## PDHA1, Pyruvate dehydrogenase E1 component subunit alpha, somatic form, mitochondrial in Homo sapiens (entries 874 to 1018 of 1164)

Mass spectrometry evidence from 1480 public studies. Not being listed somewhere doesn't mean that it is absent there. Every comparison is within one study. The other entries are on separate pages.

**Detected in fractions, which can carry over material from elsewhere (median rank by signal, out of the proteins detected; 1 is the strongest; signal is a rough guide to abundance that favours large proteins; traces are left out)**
* HEK293T cells, lysosomes	#410 of 2700 (1 study)
* skin, amyloid fibril extract	#340 of 1900 (1 study)
* hippocampus, RIPA buffer extract	#520 of 4200 (1 study)
* T128 cells, cell surface	#420 of 2800 (1 study)
* NCCIT cells, membranes	#480 of 3400 (1 study)
* umbilical vein endothelial cells, mitochondria (Homo sapiens with Acinetobacter baumannii)	#430 of 2600 (1 study)
* cerebral cortex, microvessels	#660 of 6100 (1 study)
* IMR-90 cells, insoluble fraction	#730 of 7300 (1 study)
* U2OS cells, SDS-insoluble fraction	#270 of 1000 (1 study)
* HCT116 cells, nucleus	#550 of 4100 (2 studies, 440 to 660)
* AMO-1 cells, cell surface	#450 of 2600 (3 studies, 370 to 650)
* fibroblasts, mitochondria-enriched membranes	#490 of 3100 (1 study)
* DOK cells, migrasomes	#420 of 2300 (1 study)
* iPSC-derived cardiac fibroblast matrix, decellularized extracellular matrix	#680 of 5700 (1 study)
* white matter, extracellular vesicles	#540 of 3500 (1 study)
* umbilical vein endothelial cells, mitochondria	#490 of 2900 (1 study)
* H1299 cells, nuclear inclusions	#550 of 3300 (1 study)
* foreskin fibroblasts, cytoplasm	#730 of 5900 (1 study)
* U2OS cells, mitochondria-enriched membranes	#600 of 3900 (1 study)
* liver, microsomes	#590 of 3800 (1 study)
* SU-DHL-5 cells, chromatin	#560 of 3400 (1 study)
* HEK293 cells, soluble fraction	#650 of 4300 (1 study)
* U2OS cells, mitochondrial membranes	#610 of 3600 (1 study)
* fibroblasts, organelles	#830 of 6700 (1 study)
* BLaER1 cells, chromatin	#700 of 4800 (1 study)
* HCT116 cells, cytoplasm	#560 of 3000 (2 studies, 500 to 620)
* RPMI 8226 cells, cell surface	#610 of 3400 (1 study)
* BEAS-2B cells, cytoplasm	#680 of 3800 (1 study)
* myeloma plasma cells, cell surface	#500 of 2000 (1 study)
* MIA PaCa-2 cells, membranes	#530 of 2300 (1 study)
* fibroblasts, organelles (Homo sapiens with Murine respirovirus)	#930 of 6700 (1 study)
* HEK293F cells, cytoplasm	#860 of 5700 (1 study)
* K562 cells, mitochondria insoluble fraction	#590 of 2700 (1 study)
* HEK293T cells, FUS droplets	#560 of 2400 (1 study)
* appendix, lysosome-enriched fraction	#530 of 2100 (1 study)
* brain microvascular endothelial cells, extracellular vesicles	#630 of 2900 (1 study)
* SK-BR-3 cells, membranes	#600 of 2500 (1 study)
* liver, low-speed pellet	#730 of 3600 (1 study)
* metastatic melanoma tissue, extracellular vesicles	#970 of 6000 (1 study)
* KG-1a cells, SMA-resistant membranes	#660 of 2700 (1 study)
* MOLM-13 cells, mitochondria	#590 of 2100 (1 study)
* frontal cortex, sarkosyl-insoluble fraction	#600 of 2100 (1 study)
* MDA-MB-231 cells, nucleus	#890 of 4600 (1 study)
* K562 cells, NP-40-soluble fraction	#990 of 5400 (1 study)
* Huh7 cells, cytoplasm	#1000 of 5700 (1 study)
* fibroblasts, nucleus	#1100 of 6600 (1 study)
* SH-SY5Y cells, cell surface	#660 of 2300 (1 study)
* RS4;11 cells, cell surface	#710 of 2600 (1 study)
* Kelly cells, plasma membrane	#840 of 3400 (1 study)
* fibroblasts, nucleus (Homo sapiens with Murine respirovirus)	#1200 of 6600 (1 study)
* pancreatic cancer cell lines, nucleus	#780 of 2800 (1 study)
* EBV B lymphoblastoid cells, cell surface	#780 of 2700 (1 study)
* 16HBE14o- cells, microvesicles	#930 of 3800 (1 study)
* U2OS cells, microtubule-enriched residue	#810 of 2800 (1 study)
* MM.1S cells, cell surface	#840 of 2900 (1 study)
* L363 cells, cell surface	#860 of 3000 (1 study)
* neuroblastoma xenograft, plasma membrane	#1100 of 4300 (1 study)
* HCT116 cells, membranes	#1100 of 3800 (1 study)
* HEK293T cells, microsomes	#1300 of 5600 (1 study)
* naive pluripotent stem cells, chromatin	#1400 of 5600 (1 study)
* IMR-90 cells, soluble fraction	#1500 of 7100 (1 study)
* HBEC34-KT cells, culture medium	#1300 of 5000 (1 study)
* Huh7 cells, nucleus	#1300 of 4200 (1 study)

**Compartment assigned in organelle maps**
* mitochondrion	U2OS cells, Flp-In 293 cells, MRC-5 cells, fibroblasts, HFFF2 cells, liver, HEK293 cells, SGBS adipocytes, THP-1 cells, iPSC-CMs, CFBE41o- cells, A549 cells

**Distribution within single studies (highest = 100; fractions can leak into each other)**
* prostate cancer cell lines 100, ovary cancer cell lines 83, endometrium cancer cell lines 74, liver cancer cell lines 71, down to kidney cancer cell lines 41
* T47D cells 100, HCC1419 cells 64, CAL-51 cells 61, MDA-MB-157 cells 58, down to HCC38 cells 45
* induced pluripotent stem cells 100, RKO cells 58, HT-29 cells 47
* HL-60 cells 100, Kasumi-1 cells 55, ME-1 cells 54, PLB-985 cells 50, down to UT-7 cells 17
* AsPC-1 cells 100, Hs 766T cells 72, MIA PaCa-2 cells 30, PL45 cells 26
* Caco-2 cells membranes 100, SK-BR-3 cells membranes 41, PNT2 cells membranes 12
* fractions of trophectoderm stem cells: nanovesicles 100, whole 52, extracellular vesicles 27
* HEK293T cells 100, Jurkat cells 48, SK-N-AS cells 44, CAL-33 cells 35
* adipocytes 100, white adipose tissue 57, stromal vascular fraction 46
* HEK293T cells 100, U2OS cells 72, RPE1 cells 56, HCT116 cells 49
* SNU-182 cells 100, HepG2 cells 68, PLC/PRF/5 cells 66, Huh7 cells 61, down to Hep3B cells 27
* SW1990 cells 100, Panc 10.05 cells 59, AsPC-1 cells 54, PANC-1 cells 44, down to HPAC cells 35
* SNU-182 cells 100, HepG2 cells 68, PLC/PRF/5 cells 66, Huh7 cells 61, down to PH5CH-LTm cells 25
* KURAMOCHI cells 100, OVSAHO cells 89, CaOV3 cells 68, IGROV1 cells 52, down to ES-2 cells 28
* bone marrow reticulocytes 100
* NOMO-1 cells 100, MOLM-16 cells 92, K562 cells 44
* MCF10A cells 100, MDA-MB-231 cells 56, BT-549 cells 38
* fractions of HEK293T cells: whole 100, REEP5-positive ER membrane vesicles 42, microsomes 40
* fractions of HEK293T cells: whole 100, SEC61b-positive ER membrane vesicles 62, microsomes 32
* fractions of MDA-MB-231 cells: motile vesicles 100, blebbisomes 46, large extracellular vesicles 30, small extracellular vesicles 10

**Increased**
* adipogenic differentiation (14 days) vs undifferentiated — human bone marrow-derived mesenchymal stromal cells expanded in culture — 1.9-fold (n=5)
* neurons vs neural progenitor cells — cortical neurons differentiated from human induced pluripotent stem cells vs neural progenitor cells differentiated from human induced pluripotent stem cells — 1.6-fold (n=6)
* cortical organoids (IDMA medium) vs undifferentiated iPSCs — 10-week cortical organoids differentiated from human induced pluripotent stem cells vs human induced pluripotent stem cells (UCLiOO017-A-1 line) — 2.2-fold (n=3)
* cortical organoids (BrainPhys medium) vs undifferentiated iPSCs — 10-week cortical organoids differentiated from human induced pluripotent stem cells vs human induced pluripotent stem cells (UCLiOO017-A-1 line) — 3.5-fold (n=3)
* doxycycline-induced anti-PRSS35 shRNA vs anti-PRSS35 shRNA without doxycycline (DMSO) — extracellular matrix purified from cultured human dermal fibroblasts with inducible shRNA, treated with sorbitol — 1.8-fold (n=3)
* 30 days of differentiation vs undifferentiated stem cells — human neocortex-derived neuroepithelial stem cell cultures — 1.6-fold (n=3)
* 60 days of differentiation vs undifferentiated stem cells — human neocortex-derived neuroepithelial stem cell cultures — 2.1-fold (n=3)
* 90 days of differentiation vs undifferentiated stem cells — human neocortex-derived neuroepithelial stem cell cultures — 2-fold (n=3)
* 120 days of differentiation vs undifferentiated stem cells — human neocortex-derived neuroepithelial stem cell cultures — 2.1-fold (n=2)
* rosiglitazone vs solvent control — adipocytes differentiated in culture from stromal vascular fraction cells of human subcutaneous adipose tissue — 7.3-fold (n=7)
* gefitinib-resistant HCC827/GR vs parental HCC827 — human HCC827 lung adenocarcinoma cells — 1.6-fold (n=3)
* day 12 of HC3X differentiation vs day 0 undifferentiated — human induced pluripotent stem cells undergoing hepatogenic differentiation — 2-fold (n=4)
* day 20 of HC3X differentiation vs day 0 undifferentiated — human induced pluripotent stem cells undergoing hepatogenic differentiation — 2.3-fold (n=4)
* narciclasine (24 h) vs DMSO — human HMC3 microglial cells — 1.6-fold (n=3)
* Torin2 (24 h) vs DMSO — human HMC3 microglial cells — 1.8-fold (n=3)
* day 7 vs day 0 of differentiation — human imBMEP-A immortalized bone marrow erythroid progenitor cells — 1.9-fold (n=8)
* PHLDA1 silencing vs control shRNA — human IMR-32 neuroblastoma cells stably transduced with shRNA lentivirus — 1.5-fold (n=5)
* induced hepatocytes vs iPSCs, both control — induced hepatocytes differentiated from human iPSCs in culture vs human induced pluripotent stem cells — 1.9-fold (n=5)
* Ngn2-induced neurons (18 days) vs hiPSCs — human hiPSC-derived Ngn2-induced neurons vs human hiPSCs — 1.5-fold (n=2)
* day 10 vs day 0 of neuronal differentiation — H9 human embryonic stem cells differentiating into induced neurons by NGN2 induction — 1.3-fold (n=2)
* day 40 neurons vs undifferentiated iPSCs — human iPSC-derived NGN2-induced glial-free excitatory neurons (igNeurons) differentiated from iPSCs — 2.8-fold (n=3)
* day 7 of neuronal induction vs undifferentiated iPSCs — human iPSC-derived cells carrying doxycycline-inducible NGN2, cultured feeder-free — 1.7-fold (n=3)
* day 14 of neuronal induction vs undifferentiated iPSCs — human iPSC-derived cells carrying doxycycline-inducible NGN2, cultured feeder-free — 1.9-fold (n=3)
* day 60 vs day 5 of maturation, wild type — human iPSC-derived cardiomyocytes — 7-fold (n=3)
* day 60 vs day 5 of maturation, cTnC D65A mutant — human iPSC-derived cardiomyocytes — 6.1-fold (n=3)
* day 7 of neuronal differentiation vs undifferentiated iPSCs — human KOLF2.1J iPSCs differentiated into neurons in culture — 2.1-fold (n=5)
* day 10 of neuronal differentiation vs undifferentiated iPSCs — human KOLF2.1J iPSCs differentiated into neurons in culture — 2.1-fold (n=5)
* day 14 of neuronal differentiation vs undifferentiated iPSCs — human KOLF2.1J iPSCs differentiated into neurons in culture — 2-fold (n=5)
* day 21 of neuronal differentiation vs undifferentiated iPSCs — human KOLF2.1J iPSCs differentiated into neurons in culture — 1.9-fold (n=5)
* day 28 of neuronal differentiation vs undifferentiated iPSCs — human KOLF2.1J iPSCs differentiated into neurons in culture — 1.6-fold (n=5)
* day 5 vs day 0 of doxycycline-induced NGN3 differentiation — human NGN3-inducible iPSC-derived neurons (NGN3m line) differentiated in culture — 2.1-fold (n=3)
* day 5 vs day 3 of doxycycline-induced NGN3 differentiation — human NGN3-inducible iPSC-derived neurons (NGN3m line) differentiated in culture — 1.9-fold (n=3)
* day 4 of differentiation vs day 0 iPSCs — human Ff-I01 iPSCs differentiated into hepatocyte-like cells in 2D culture — 1.4-fold (n=2)
* day 7 of differentiation vs day 0 iPSCs — human Ff-I01 iPSCs differentiated into hepatocyte-like cells in 2D culture — 2.2-fold (n=3)
* day 9 of differentiation vs day 0 iPSCs — human Ff-I01 iPSCs differentiated into hepatocyte-like cells in 2D culture — 1.7-fold (n=3)
* day 11 of differentiation vs day 0 iPSCs — human Ff-I01 iPSCs differentiated into hepatocyte-like cells in 2D culture — 1.6-fold (n=3); this study has 3 more such comparisons
* PMA vs untreated, in SNORD127-inactivated cells — human K562 cells with SNORD127 gene inactivated — 1.6-fold (n=3)
* PMA vs untreated, in SNORD98-inactivated cells — human K562 cells with SNORD98 gene inactivated — 1.6-fold (n=4)
* PMA vs untreated, in SNORD91A-inactivated cells — human K562 cells with SNORD91A gene inactivated — 1.6-fold (n=4)
* imatinib-resistant ImR vs parental K562, both drug-free — human K562 chronic myeloid leukemia cells and their imatinib-resistant derivative ImR — 1.4-fold (n=4)
* differentiation day 2 (48 h) vs proliferating myoblasts (day -1) — immortalized human KM155C25 skeletal muscle satellite cells — 1.3-fold (n=3)
* differentiation day 3 (72 h) vs proliferating myoblasts (day -1) — immortalized human KM155C25 skeletal muscle satellite cells — 1.4-fold (n=3)
* differentiation day 4 (96 h) vs proliferating myoblasts (day -1) — immortalized human KM155C25 skeletal muscle satellite cells — 1.5-fold (n=3)
* LNCaP prostate cancer cells vs benign RWPE-1 cells, both in MEM — human LNCaP prostate cancer cells vs human RWPE-1 benign prostate epithelial cells — 1.8-fold (n=3)
* co-culture with neural progenitor cells vs spheroids alone — human MCF-7 breast cancer cells FACS-sorted from 3D spheroids — 1.5-fold (n=4)
* palbociclib (7 days) vs DMSO, in serum-containing medium — human MDA-MB-231 breast cancer cells — 1.3-fold (n=2)
* palbociclib (7 days) vs DMSO, serum-free medium for the last 24 h — human MDA-MB-231 breast cancer cells — 1.4-fold (n=3)
* doxycycline-induced EWSR1-FLI1 knockdown vs untreated — human MHH-ES-1 Ewing sarcoma cells with doxycycline-inducible EWSR1-FLI1 shRNA — 1.6-fold (n=3)
* differentiation medium vs proliferation medium — immortalized human skeletal muscle cells (7304.1 line) in differentiation medium vs immortalized human skeletal muscle cells (7304.1 line) in proliferation medium — 1.6-fold (n=3)
* doxycycline-induced CDS2 knockout vs DMSO vehicle — human OMM2.5 uveal melanoma cells expressing Cas9 with a doxycycline-inducible CDS2 sgRNA — 1.3-fold (n=3)
* 500 nM brequinar (7 days) vs DMSO — human PaTu-8902 pancreatic cancer cells — 1.5-fold (n=3)
* 5 uM brequinar (7 days) vs DMSO — human PaTu-8902 pancreatic cancer cells — 1.7-fold (n=3)
* 5 uM brequinar (24 h) vs DMSO — human PaTu-8988T pancreatic cancer cells — 1.4-fold (n=3)
* cisplatin-induced drug-resistant cells vs parental — single human PC3 prostate cancer cells — 6.8-fold (n=72)
* day 18 vs day 0 of neuronal induction, 2D culture — human ReNcell neural stem cells differentiated into neurons — 1.4-fold (n=2)
* day 3 vs day 0 of neuronal induction, 3D culture — human ReNcell neural stem cells differentiated into neurons — 1.3-fold (n=2)
* day 8 vs day 0 of neuronal induction, 3D culture — human ReNcell neural stem cells differentiated into neurons — 1.5-fold (n=2)
* day 18 vs day 0 of neuronal induction, 3D culture — human ReNcell neural stem cells differentiated into neurons — 1.6-fold (n=2)
* differentiation for 10 days vs undifferentiated, wild type — human SH-SY5Y neuroblastoma cells — 1.7-fold (n=3)
* long-term endurance training vs untrained, in men — vastus lateralis skeletal muscle of adult men — 1.3-fold (n=9)
* FB23-2 (8 µM, 24 h) vs DMSO — patient-derived SU-DIPGXIII diffuse midline glioma cells — 2-fold (n=3)